# Vitis vinifera VIT_06s0004g00500 TOG domain-containing protein

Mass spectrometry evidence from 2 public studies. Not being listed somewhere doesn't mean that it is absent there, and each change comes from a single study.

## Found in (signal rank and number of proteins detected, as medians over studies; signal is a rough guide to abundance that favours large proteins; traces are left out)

berry mesocarp: #890 of 1400 (1 study)
young leaf: #1300 of 2400 (1 study)
leaf (Vitis vinifera with Grapevine red blotch virus): #1900 of 3000 (1 study)

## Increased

berry mesocarp of Niagara Rosada grapevine | veraison vs pre-veraison | 1.9-fold (n=3)
berry mesocarp of Niagara Rosada grapevine | post-veraison vs pre-veraison | 2.7-fold (n=3)